# Rattus norvegicus Dpysl3 – Dihydropyrimidinase-related protein 3 [Q62952]

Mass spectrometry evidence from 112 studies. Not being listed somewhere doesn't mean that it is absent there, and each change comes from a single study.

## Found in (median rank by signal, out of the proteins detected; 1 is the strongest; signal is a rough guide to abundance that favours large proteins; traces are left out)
cortical neurons; no. 4 of 3300 (2 studies)
cultured neuronal cells; no. 9 of 6300 (1 study)
PC12 cells; no. 43 of 3600 (3 studies, 21 to 84)
C6 cells; no. 66 of 1300 (1 study)
medial amygdala; no. 120 of 4500 (1 study)
oligodendrocyte precursor cells; no. 120 of 3400 (1 study)
trigeminal ganglion; no. 140 of 4800 (1 study)
cardiac fibroblasts; no. 140 of 2800 (1 study)
cardiomyocyte-neuron co-culture; no. 150 of 2500 (1 study)
ependymal cells; no. 100 of 1100 (1 study)
visual cortex; no. 150 of 1900 (1 study)
bone marrow mesenchymal stromal cells; no. 300 of 7300 (1 study)
hippocampus; no. 230 of 4200 (10 studies, middle half 170 to 310)
spinal cord; no. 270 of 5500 (4 studies, 180 to 510)
astrocytes; no. 200 of 2200 (2 studies, 190 to 200)
cerebellar white matter; no. 300 of 4900 (1 study)
brain; no. 290 of 3200 (9 studies, middle half 180 to 330)
nucleus accumbens; no. 410 of 5900 (2 studies, 310 to 500)
left atrium; no. 400 of 5600 (1 study)
cardiomyocytes; no. 320 of 3500 (4 studies, 190 to 440)
right atrium; no. 420 of 5700 (1 study)
submandibular gland; no. 390 of 4700 (1 study)
frontal cortex; no. 450 of 5800 (2 studies, 430 to 460)
colon; no. 280 of 1800 (1 study)
cerebellum molecular layer; no. 480 of 5100 (1 study)
retina; no. 150 of 520 (2 studies, 100 to 200)
lateral septum; no. 420 of 3800 (1 study)
cerebral cortex; no. 420 of 3900 (1 study)
medial prefrontal cortex; no. 460 of 4500 (1 study)
neurointermediate lobe of pituitary; no. 600 of 7400 (2 studies, 570 to 620)
neocortex; no. 420 of 3300 (1 study)
heart ventricle; no. 380 of 2100 (1 study)
primitive heart tube; no. 720 of 7100 (1 study)
right ventricle; no. 620 of 5300 (1 study)
lung; no. 610 of 5100 (3 studies, 540 to 900)
spinal dorsal horn; no. 360 of 1700 (1 study)
spleen; no. 480 of 2600 (1 study)
left ventricle; no. 690 of 5400 (1 study)
cochlea; no. 440 of 2000 (1 study)
atrial cardiomyocytes; no. 690 of 4400 (1 study)
glomerulus; no. 850 of 6200 (1 study)
periodontal ligament; no. 280 of 600 (1 study)
biotube graft; no. 510 of 1600 (1 study)
spermatids; no. 880 of 4200 (1 study)
skin; no. 400 of 780 (1 study)
heart left ventricle; no. 940 of 3300 (4 studies, 720 to 1300)
prostate; no. 1000 of 3900 (1 study)
spermatocytes; no. 1100 of 4300 (1 study)
ovary; no. 860 of 2400 (1 study)
thymus; no. 1100 of 3800 (1 study)
heart; no. 1000 of 3100 (12 studies, middle half 790 to 1200)
Sertoli cells; no. 1300 of 4400 (1 study)
INS-1 832/13 cells; no. 1100 of 3200 (1 study)
cerebrospinal fluid; no. 650 of 990 (1 study)
INS-1E cells; no. 2100 of 10000 (1 study)
skeletal muscle; no. 1100 of 2600 (2 studies, 860 to 1400)
kidney tubules; no. 1800 of 5900 (1 study)
testis; no. 1300 of 3000 (4 studies, 1000 to 1800)
kidney; no. 1800 of 5100 (5 studies, 1300 to 2500)
INS-1 cells; no. 2000 of 5000 (1 study)
liver; no. 1600 of 3400 (6 studies, 280 to 3300)
heart primordium; no. 2400 of 7200 (1 study)
R28 cells; no. 2600 of 4200 (1 study)

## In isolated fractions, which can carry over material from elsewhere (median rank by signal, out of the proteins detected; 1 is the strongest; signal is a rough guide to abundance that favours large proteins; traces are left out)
cultured neurons, membranes; no. 19 of 2300 (1 study)
PC12 cells, culture medium; no. 22 of 1600 (2 studies, 20 to 24)
cultured neuronal cells, culture medium; no. 34 of 2900 (1 study)
hippocampus, synaptoneurosomes; no. 41 of 3800 (1 study)
L6 myoblasts, membranes; no. 160 of 6200 (1 study)
prefrontal cortex, cytosol; no. 93 of 1200 (2 studies, 92 to 94)
prefrontal cortex, non-synaptic mitochondria; no. 88 of 960 (1 study)
prefrontal cortex, synaptosol; no. 99 of 850 (1 study)
C6 cells, culture medium; no. 110 of 630 (1 study)
neonatal ventricular myocytes, culture medium; no. 120 of 620 (1 study)
hippocampus, synaptosomes; no. 260 of 2100 (1 study)
cardiomyocytes, membranes and myofilaments; no. 220 of 1500 (1 study)
frontal cortex, synaptosomes; no. 650 of 6700 (1 study)
prefrontal cortex, synaptosomes; no. 500 of 1800 (1 study)
right ventricle, mitochondria; no. 650 of 2500 (1 study)
striatum, membranes; no. 650 of 2400 (1 study)
INS-1E cells, cytoplasm; no. 1300 of 6800 (1 study)
INS-1E cells, nucleus; no. 2400 of 9300 (1 study)

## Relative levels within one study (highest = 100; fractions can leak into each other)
brain 100, heart 24, spleen 22, lung 18, down to liver 2
lung 100, skeletal muscle 53, testis 43, kidney 30
fractions of INS-1E cells: cytoplasm 100, whole 47, nucleus 39, membranes 5

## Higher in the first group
angiotumoroid (tumor cells plus microvascular fragments) vs microvascular fragment spheroid — angiotumoroids of primary rat breast tumor cells co-cultured with adipose-derived microvascular fragments in low-attachment culture vs spheroids of rat adipose-derived microvascular fragments grown in low-attachment culture — 1.6× (n=4)
myocardial infarction vs sham operation, 15 days after operation — heart tissue of rats — quantified only in MI day 15 (n=3)
15 days vs day of myocardial infarction, untreated — heart tissue of rats — quantified only in MI day 15 (n=3)
Tbx18 transduction vs GFP transduction — neonatal rat ventricular myocytes in culture — 1.9× (n=5)
ATG5 knockout vs wild type — rat PC12 cells (total cell lysate) — 1.5× (n=3)

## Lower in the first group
1 day of differentiation vs undifferentiated myoblasts — membrane-enriched fraction of rat L6 myoblast cell line differentiated into myotubes — 1.3× (n=3)
3 days of differentiation vs undifferentiated myoblasts — membrane-enriched fraction of rat L6 myoblast cell line differentiated into myotubes — 1.6× (n=3)
7-day myotubes vs undifferentiated myoblasts — membrane-enriched fraction of rat L6 myoblast cell line differentiated into myotubes — 2.6× (n=3)

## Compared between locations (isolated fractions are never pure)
synaptic vesicle fraction vs synaptosome fraction — Rattus norvegicus brain — 26× lower (n=3)
C6 glioma cells vs astrocytes — Rattus norvegicus — 2.6× lower (n=11)
defect callus with scaffold vs contralateral bone, non-diabetic rats, 21 days — femoral bone tissue of rats — 1.8× higher (n=4)
defect callus with scaffold vs contralateral bone, diabetic rats, 21 days — femoral bone tissue of rats — 1.5× higher (n=4)
cytoplasm vs total lysate — Rattus norvegicus INS-1E cells — 1.6× higher (n=3)
membrane fraction vs total lysate — Rattus norvegicus INS-1E cells — 11× lower (n=3)
kidney vs lung — Rattus norvegicus — 3× lower (n=8, technical repeats)
tubules vs glomeruli, after ex vivo perifusion — Rattus norvegicus — 3.8× lower (n=3)
left atrium vs left ventricle — heart tissue of rats — 1.8× higher (n=3)
liver vs brain — Rattus norvegicus — 48× lower (n=8, technical repeats)
lung vs kidney — Rattus norvegicus — 3.1× higher (n=4)
skeletal muscle vs heart — Rattus norvegicus — 2.1× lower (n=8, technical repeats)
leg muscle vs kidney — Rattus norvegicus — 1.9× higher (n=4)
testis vs liver, both fresh frozen — Rattus norvegicus — 12× higher (n=4)

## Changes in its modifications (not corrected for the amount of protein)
S541 phosphorylation (Q62952): thapsigargin vs untreated — differentiated rat L6 myotubes — 6.6× higher (n=4)